## Glycerol kinase (glpK) in Haloferax volcanii

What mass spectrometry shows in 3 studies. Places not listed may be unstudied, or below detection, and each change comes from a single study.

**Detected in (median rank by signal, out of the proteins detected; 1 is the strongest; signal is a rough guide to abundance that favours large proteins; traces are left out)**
cultured cells: rank 180 of 2100 (2 studies, 120 to 240)

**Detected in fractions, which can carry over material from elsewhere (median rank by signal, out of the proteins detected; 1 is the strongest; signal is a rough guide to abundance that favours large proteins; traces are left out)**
cultured cells, soluble fraction: rank 100 of 2200 (1 study)
cultured cells, membranes: rank 230 of 2200 (1 study)